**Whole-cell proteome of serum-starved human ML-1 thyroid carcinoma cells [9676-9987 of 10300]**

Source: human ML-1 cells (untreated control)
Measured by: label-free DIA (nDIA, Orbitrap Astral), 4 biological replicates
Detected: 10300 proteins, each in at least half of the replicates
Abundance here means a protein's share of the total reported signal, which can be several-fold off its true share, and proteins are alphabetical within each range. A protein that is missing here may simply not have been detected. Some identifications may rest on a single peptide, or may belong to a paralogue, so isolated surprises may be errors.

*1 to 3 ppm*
Gene	Accession	Protein
ABCC2	Q92887	ATP-binding cassette sub-family C member 2
ABHD14A	Q9BUJ0	Protein ABHD14A
ABHD2	P08910	Monoacylglycerol lipase ABHD2
ABLIM3	O94929	Actin-binding LIM protein 3
ADAM19	Q9H013	Disintegrin and metalloproteinase domain-containing protein 19
ADAM23	O75077	Disintegrin and metalloproteinase domain-containing protein 23
ADAMTSL4	Q6UY14	ADAMTS-like protein 4
ADIPOR1	Q96A54	Adiponectin receptor protein 1
AGO4	Q9HCK5	Protein argonaute-4
AKAP7	Q9P0M2	A-kinase anchor protein 7 isoform gamma
AKNA	Q7Z591	Microtubule organization protein AKNA
ANKRD13C	Q8N6S4	Ankyrin repeat domain-containing protein 13C
APBA3	O96018	Amyloid-beta A4 precursor protein-binding family A member 3
ARID3A	Q99856	AT-rich interactive domain-containing protein 3A
ARMCX6	Q7L4S7	Protein ARMCX6
ATOSA	Q32MH5	Atos homolog protein A
B3GNT8	Q7Z7M8	UDP-GlcNAc:betaGal beta-1,3-N-acetylglucosaminyltransferase 8
BCO2	Q9BYV7	Carotenoid-cleaving dioxygenase, mitochondrial
BHLHE41	Q9C0J9	Class E basic helix-loop-helix protein 41
BTN2A2	Q8WVV5	Butyrophilin subfamily 2 member A2
BTN3A1	O00481	Butyrophilin subfamily 3 member A1
BTN3A2	P78410	Butyrophilin subfamily 3 member A2
C18orf21	Q32NC0	UPF0711 protein C18orf21
C1QTNF3	Q9BXJ4	Complement C1q tumor necrosis factor-related protein 3
CACFD1	Q9UGQ2	Calcium channel flower homolog
CALCB	P10092	Calcitonin gene-related peptide 2
CALHM2	Q9HA72	Calcium homeostasis modulator protein 2
CBX7	O95931	Chromobox protein homolog 7
CBY1	Q9Y3M2	Protein chibby homolog 1
CCDC149	Q6ZUS6	Coiled-coil domain-containing protein 149
CCDC77	Q9BR77	Coiled-coil domain-containing protein 77
CDON	Q4KMG0	Cell adhesion molecule-related/down-regulated by oncogenes
CENPT	Q96BT3	Centromere protein T
COA8	Q96IL0	Cytochrome c oxidase assembly factor 8
CREB5	Q02930	Cyclic AMP-responsive element-binding protein 5
CRISPLD1	Q9H336	Cysteine-rich secretory protein LCCL domain-containing 1
CRISPLD2	Q9H0B8	Cysteine-rich secretory protein LCCL domain-containing 2
DAAM2	Q86T65	Disheveled-associated activator of morphogenesis 2
DET1	Q7L5Y6	DET1 homolog
DISC1	Q9NRI5	Disrupted in schizophrenia 1 protein
DNAAF9	Q5TEA3	Dynein axonemal assembly factor 9
DNHD1	Q96M86	Dynein heavy chain domain-containing protein 1
DNMT3B	Q9UBC3	DNA (cytosine-5)-methyltransferase 3B
DSC3	Q14574	Desmocollin-3
DUSP1	P28562	Dual specificity protein phosphatase 1
E2F3	O00716	Transcription factor E2F3
EGF	P01133	Pro-epidermal growth factor
EIF2AK1	Q9BQI3	Eukaryotic translation initiation factor 2-alpha kinase 1
ESAM	Q96AP7	Endothelial cell-selective adhesion molecule
FAAP20	Q6NZ36	Fanconi anemia core complex-associated protein 20
FAM219A	Q8IW50	Protein FAM219A
FAM53B	Q14153	Protein FAM53B
FANCG	O15287	Fanconi anemia group G protein
FBXL3	Q9UKT7	F-box/LRR-repeat protein 3
FNDC1	Q4ZHG4	Fibronectin type III domain-containing protein 1
FOSB	P53539	Protein FosB
FOXC1	Q12948	Forkhead box protein C1
FOXM1	Q08050	Forkhead box protein M1
GALNT18	Q6P9A2	Polypeptide N-acetylgalactosaminyltransferase 18
GAS2L3	Q86XJ1	GAS2-like protein 3
GRID1	Q9ULK0	Glutamate receptor ionotropic, delta-1
GTDC1	Q4AE62	tRNA-queuosine alpha-mannosyltransferase
HAUS7	Q99871	HAUS augmin-like complex subunit 7
HIPK2	Q9H2X6	Homeodomain-interacting protein kinase 2
HLA-DMA	P28067	HLA class II histocompatibility antigen, DM alpha chain
HMGXB3	Q12766	HMG domain-containing protein 3
HOGA1	Q86XE5	4-hydroxy-2-oxoglutarate aldolase, mitochondrial
HOMER2	Q9NSB8	Homer protein homolog 2
HPS1	Q92902	BLOC-3 complex member HPS1
HPS4	Q9NQG7	BLOC-3 complex member HPS4
HRH1	P35367	Histamine H1 receptor
HS6ST1	O60243	Heparan-sulfate 6-O-sulfotransferase 1
ICA1L	Q8NDH6	Islet cell autoantigen 1-like protein
IFFO2	Q5TF58	Intermediate filament family orphan 2
IL13RA1	P78552	Interleukin-13 receptor subunit alpha-1
INO80B	Q9C086	INO80 complex subunit B
IP6K2	Q9UHH9	Inositol hexakisphosphate kinase 2
IQCB1	Q15051	IQ calmodulin-binding motif-containing protein 1
JAG2	Q9Y219	Protein jagged-2
JARID2	Q92833	Protein Jumonji
JRK	O75564	Jerky protein homolog
KIAA0232	Q92628	Uncharacterized protein KIAA0232
KIAA0753	Q2KHM9	Protein moonraker
KIAA0825	Q8IV33	Uncharacterized protein KIAA0825
KIF5A	Q12840	Kinesin heavy chain isoform 5A
KLF12	Q9Y4X4	Krueppel-like factor 12
KLHDC8A	Q8IYD2	Kelch domain-containing protein 8A
KLHDC8B	Q8IXV7	Kelch domain-containing protein 8B
KMT5A	Q9NQR1	N-lysine methyltransferase KMT5A
KRBA1	A5PL33	Protein KRBA1
KRT3	P12035	Keratin, type II cytoskeletal 3
KRT5	P13647	Keratin, type II cytoskeletal 5
LATS2	Q9NRM7	Serine/threonine-protein kinase LATS2
LEPROT	O15243	Leptin receptor gene-related protein
LIFR	P42702	Leukemia inhibitory factor receptor
LIN37	Q96GY3	Protein lin-37 homolog
LIPT1	Q9Y234	Lipoyl amidotransferase LIPT1, mitochondrial
LPXN	O60711	Leupaxin
LRMDA	Q9H2I8	Leucine-rich melanocyte differentiation-associated protein
LRP1B	Q9NZR2	Low-density lipoprotein receptor-related protein 1B
LY96	Q9Y6Y9	Lymphocyte antigen 96
MAGEE1	Q9HCI5	Melanoma-associated antigen E1
MICB	Q29980	MHC class I polypeptide-related sequence B
MLLT6	P55198	Protein AF-17
MN1	Q10571	Transcriptional activator MN1
MOCOS	Q96EN8	Molybdenum cofactor sulfurase
MOSPD1	Q9UJG1	Motile sperm domain-containing protein 1
MPPED2	Q15777	Metallophosphoesterase MPPED2
MSANTD3	Q96H12	Myb/SANT-like DNA-binding domain-containing protein 3
MSANTD7	A0A1W2PQ72	Myb/SANT-like DNA-binding domain-containing protein 7
MTF1	Q14872	Metal regulatory transcription factor 1
MTMR8	Q96EF0	Phosphatidylinositol-3,5-bisphosphate 3-phosphatase MTMR8
MYH6	P13533	Myosin-6
MYRF	Q9Y2G1	Myelin regulatory factor
NFE2L2	Q16236	Nuclear factor erythroid 2-related factor 2
NINJ1	Q92982	Ninjurin-1
NIPAL1	Q6NVV3	Magnesium transporter NIPA3
NLGN2	Q8NFZ4	Neuroligin-2
NRXN2	Q9P2S2	Neurexin-2
NSUN7	Q8NE18	Putative methyltransferase NSUN7
NUDT22	Q9BRQ3	Uridine diphosphate glucose pyrophosphatase NUDT22
ODAD4	Q96NG3	Outer dynein arm-docking complex subunit 4
OGN	P20774	Mimecan
OSBPL6	Q9BZF3	Oxysterol-binding protein-related protein 6
OTUD3	Q5T2D3	OTU domain-containing protein 3
PAGR1	Q9BTK6	PAXIP1-associated glutamate-rich protein 1
PCDH10	Q9P2E7	Protocadherin-10
PCDHGC5	Q9Y5F6	Protocadherin gamma-C5
PCNX1	Q96RV3	Pecanex-like protein 1
PDGFC	Q9NRA1	Platelet-derived growth factor C
PEX7	O00628	Peroxisomal targeting signal 2 receptor
PHACTR2	O75167	Phosphatase and actin regulator 2
PHLPP1	O60346	PH domain leucine-rich repeat-containing protein phosphatase 1
PHTF1	Q9UMS5	Protein PHTF1
PHTF2	Q8N3S3	Protein PHTF2
PIGV	Q9NUD9	GPI alpha-1,6-mannosyltransferase 2
PINK1	Q9BXM7	Serine/threonine-protein kinase PINK1, mitochondrial
PKIA	P61925	cAMP-dependent protein kinase inhibitor alpha
PLEKHG1	Q9ULL1	Pleckstrin homology domain-containing family G member 1
PMS2CL	Q68D20	Protein PMS2CL
PPP1R15B	Q5SWA1	Protein phosphatase 1 regulatory subunit 15B
PPP1R3E	Q9H7J1	Protein phosphatase 1 regulatory subunit 3E
PRELID3A	Q96N28	PRELI domain containing protein 3A
PRKX	P51817	cAMP-dependent protein kinase catalytic subunit PRKX
PTPN18	Q99952	Tyrosine-protein phosphatase non-receptor type 18
RAB9B	Q9NP90	Ras-related protein Rab-9B
RAPGEF5	Q92565	Rap guanine nucleotide exchange factor 5
RASGRP2	Q7LDG7	RAS guanyl-releasing protein 2
RGN	Q15493	Regucalcin
RGPD5	Q99666	RANBP2-like and GRIP domain-containing protein 5/6
RITA1	Q96K30	RBPJ-interacting and tubulin-associated protein 1
RNF115	Q9Y4L5	E3 ubiquitin-protein ligase RNF115
RUSC2	Q8N2Y8	AP-4 complex accessory subunit RUSC2
RYK	P34925	Tyrosine-protein kinase RYK
S100PBP	Q96BU1	S100P-binding protein
SCAMP5	Q8TAC9	Secretory carrier-associated membrane protein 5
SCMH1	Q96GD3	Polycomb protein SCMH1
SEMA3D	O95025	Semaphorin-3D
SEMA6C	Q9H3T2	Semaphorin-6C
SHROOM4	Q9ULL8	Protein Shroom4
SIVA1	O15304	Apoptosis regulatory protein Siva
SKI	P12755	Ski oncogene
SLC1A1	P43005	Excitatory amino acid transporter 3
SLC25A28	Q96A46	Mitoferrin-2
SLC2A4	P14672	Solute carrier family 2, facilitated glucose transporter member 4
SLC35E4	Q6ICL7	Solute carrier family 35 member E4
SLC36A4	Q6YBV0	Neutral amino acid uniporter 4
SLC4A11	Q8NBS3	Solute carrier family 4 member 11
SLC6A9	P48067	Sodium- and chloride-dependent glycine transporter 1
SMAD6	O43541	Mothers against decapentaplegic homolog 6
SMIM13	P0DJ93	Small integral membrane protein 13
SNAPC3	Q92966	snRNA-activating protein complex subunit 3
SPOP	O43791	Speckle-type POZ protein
SPPL3	Q8TCT6	Signal peptide peptidase-like 3
SPSB1	Q96BD6	SPRY domain-containing SOCS box protein 1
SSR2	P43308	Translocon-associated protein subunit beta
SULT1C2	O00338	Sulfotransferase 1C2
SYTL5	Q8TDW5	Synaptotagmin-like protein 5
TADA2A	O75478	Transcriptional adapter 2-alpha
TBC1D31	Q96DN5	TBC1 domain family member 31
TBXT	O15178	T-box transcription factor T
TCAIM	Q8N3R3	T-cell activation inhibitor, mitochondrial
TEDC1	Q86SX3	Tubulin epsilon and delta complex protein 1
TEF	Q10587	Thyrotroph embryonic factor
TIGD5	Q53EQ6	Tigger transposable element-derived protein 5
TLE4	Q04727	Transducin-like enhancer protein 4
TMEM102	Q8N9M5	Transmembrane protein 102
TMEM129	A0AVI4	E3 ubiquitin-protein ligase TM129
TMEM38A	Q9H6F2	Trimeric intracellular cation channel type A
TNFAIP3	P21580	Tumor necrosis factor alpha-induced protein 3
TNFSF10	P50591	Tumor necrosis factor ligand superfamily member 10
TRAK1	Q9UPV9	Trafficking kinesin-binding protein 1
TRIM8	Q9BZR9	E3 ubiquitin-protein ligase TRIM8
TUSC1	Q2TAM9	Tumor suppressor candidate gene 1 protein
TYRO3	Q06418	Tyrosine-protein kinase receptor TYRO3
UBXN2B	Q14CS0	UBX domain-containing protein 2B
USP51	Q70EK9	Ubiquitin carboxyl-terminal hydrolase 51
VEGFC	P49767	Vascular endothelial growth factor C
WWC1	Q8IX03	Protein KIBRA
ZBTB9	Q96C00	Zinc finger and BTB domain-containing protein 9
ZCCHC7	Q8N3Z6	Zinc finger CCHC domain-containing protein 7
ZFP1	Q6P2D0	Zinc finger protein 1 homolog
ZFP37	Q9Y6Q3	Zinc finger protein 37 homolog
ZFX	P17010	Zinc finger X-chromosomal protein
ZNF19	P17023	Zinc finger protein 19
ZNF195	O14628	Zinc finger protein 195
ZNF324	O75467	Zinc finger protein 324A
ZNF354C	Q86Y25	Zinc finger protein 354C
ZNF445	P59923	Zinc finger protein 445
ZNF446	Q9NWS9	Zinc finger protein 446
ZNF496	Q96IT1	Zinc finger protein 496
ZNF561	Q8N587	Zinc finger protein 561
ZNF584	Q8IVC4	Zinc finger protein 584
ZNF585B	Q52M93	Zinc finger protein 585B
ZNF611	Q8N823	Zinc finger protein 611
ZNF654	Q8IZM8	Zinc finger protein 654
ZNF7	P17097	Zinc finger protein 7
ZNF84	P51523	Zinc finger protein 84
ZNF91	Q05481	Zinc finger protein 91
ZNG1B	Q8IUF1	Zinc-regulated GTPase metalloprotein activator 1B
ZNHIT3	Q15649	Zinc finger HIT domain-containing protein 3
ZSCAN25	Q6NSZ9	Zinc finger and SCAN domain-containing protein 25
ZSWIM6	Q9HCJ5	Zinc finger SWIM domain-containing protein 6

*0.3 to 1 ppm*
Gene name	Accession	Protein name
ABCG1	P45844	ATP-binding cassette sub-family G member 1
ADCY5	O95622	Adenylate cyclase type 5
ADGRV1	Q8WXG9	Adhesion G-protein coupled receptor V1
ANKRD1	Q15327	Ankyrin repeat domain-containing protein 1
ASB8	Q9H765	Ankyrin repeat and SOCS box protein 8
ASTN2	O75129	Astrotactin-2
C16orf87	Q6PH81	UPF0547 protein C16orf87
C18orf32	Q8TCD1	UPF0729 protein C18orf32
C1orf74	Q96LT6	UPF0739 protein C1orf74
CABLES2	Q9BTV7	CDK5 and ABL1 enzyme substrate 2
CCR9	P51686	C-C chemokine receptor type 9
CFAP43	Q8NDM7	Cilia- and flagella-associated protein 43
CITED2	Q99967	Cbp/p300-interacting transactivator 2
COL9A2	Q14055	Collagen alpha-2(IX) chain
COP1	Q8NHY2	E3 ubiquitin-protein ligase COP1
DAGLA	Q9Y4D2	Diacylglycerol lipase-alpha
E4F1	Q66K89	Transcription factor E4F1
EFCAB7	A8K855	EF-hand calcium-binding domain-containing protein 7
ELOVL2	Q9NXB9	Very long chain fatty acid elongase 2
ENC1	O14682	Ectoderm-neural cortex protein 1
EP400P1	Q6ZTU2	Putative EP400-like protein
ETAA1	Q9NY74	Ewing's tumor-associated antigen 1
FAM13B	Q9NYF5	Protein FAM13B
GATA4	P43694	Transcription factor GATA-4
GSAP	A4D1B5	Gamma-secretase-activating protein
GSTA1	P08263	Glutathione S-transferase A1
HIVEP3	Q5T1R4	Transcription factor HIVEP3
IL10RB	Q08334	Interleukin-10 receptor subunit beta
IRAK2	O43187	Interleukin-1 receptor-associated kinase-like 2
JAZF1	Q86VZ6	Juxtaposed with another zinc finger protein 1
KMT2E	Q8IZD2	Inactive histone-lysine N-methyltransferase 2E
LETM2	Q2VYF4	LETM1 domain-containing protein LETM2, mitochondrial
LINS1	Q8NG48	Protein Lines homolog 1
LMLN	Q96KR4	Leishmanolysin-like peptidase
LRRC32	Q14392	Transforming growth factor beta activator LRRC32
MACROD2	A1Z1Q3	ADP-ribose glycohydrolase MACROD2
MELK	Q14680	Maternal embryonic leucine zipper kinase
MIDN	Q504T8	Midnolin
MORC4	Q8TE76	MORC family CW-type zinc finger protein 4
MUC16	Q8WXI7	Mucin-16
NUDT13	Q86X67	NAD(P)H pyrophosphatase NUDT13, mitochondrial
PARP3	Q9Y6F1	Protein mono-ADP-ribosyltransferase PARP3
PCED1B	Q96HM7	PC-esterase domain-containing protein 1B
PDE4B	Q07343	3',5'-cyclic-AMP phosphodiesterase 4B
PGBD5	Q8N414	PiggyBac transposable element-derived protein 5
PLA2G4C	Q9UP65	Cytosolic phospholipase A2 gamma
PLEKHM3	Q6ZWE6	Pleckstrin homology domain-containing family M member 3
PLK2	Q9NYY3	Serine/threonine-protein kinase PLK2
PODXL2	Q9NZ53	Podocalyxin-like protein 2
POM121B	A6NF01	Putative nuclear envelope pore membrane protein POM 121B
PPM1K	Q8N3J5	Protein phosphatase Mn(2+)-dependent 1K
PSKH1	P11801	Serine/threonine-protein kinase H1
PTPN4	P29074	Tyrosine-protein phosphatase non-receptor type 4
RBM48	Q5RL73	RNA-binding protein 48
RBMXL2	O75526	RNA-binding motif protein, X-linked-like-2
RFNG	Q9Y644	Beta-1,3-N-acetylglucosaminyltransferase radical fringe
ROBO1	Q9Y6N7	Roundabout homolog 1
RWDD2A	Q9UIY3	RWD domain-containing protein 2A
S100B	P04271	Protein S100-B
SALL1	Q9NSC2	Sal-like protein 1
SAMD12	Q8N8I0	Sterile alpha motif domain-containing protein 12
SFTPB	P07988	Pulmonary surfactant-associated protein B
SLC48A1	Q6P1K1	Heme transporter HRG1
SNAI2	O43623	Zinc finger protein SNAI2
SOX13	Q9UN79	Transcription factor SOX-13
SPAG4	Q9NPE6	Sperm-associated antigen 4 protein
SPRING1	Q9H741	SREBP regulating gene protein
SRD5A1	P18405	3-oxo-5-alpha-steroid 4-dehydrogenase 1
SYT14	Q8NB59	Synaptotagmin-14
TESK1	Q15569	Dual specificity testis-specific protein kinase 1
TMEM141	Q96I45	Transmembrane protein 141
TMTC2	Q8N394	Protein O-mannosyl-transferase TMTC2
TNFAIP8L1	Q8WVP5	Tumor necrosis factor alpha-induced protein 8-like protein 1
TRPV4	Q9HBA0	Transient receptor potential cation channel subfamily V member 4
TUBE1	Q9UJT0	Tubulin epsilon chain
USP31	Q70CQ4	Ubiquitin carboxyl-terminal hydrolase 31
USP45	Q70EL2	Ubiquitin carboxyl-terminal hydrolase 45
VAMP1	P23763	Vesicle-associated membrane protein 1
WHRN	Q9P202	Whirlin
ZC3H6	P61129	Zinc finger CCCH domain-containing protein 6
ZFP30	Q9Y2G7	Zinc finger protein 30 homolog
ZNF260	Q3ZCT1	Zinc finger protein 260
ZNF420	Q8TAQ5	Zinc finger protein 420
ZNF436	Q9C0F3	Zinc finger protein 436
ZNF440	Q8IYI8	Zinc finger protein 440
ZNF518B	Q9C0D4	Zinc finger protein 518B
ZNF689	Q96CS4	Zinc finger protein 689
ZNF747	Q9BV97	Zinc finger protein 747
ZSWIM3	Q96MP5	Zinc finger SWIM domain-containing protein 3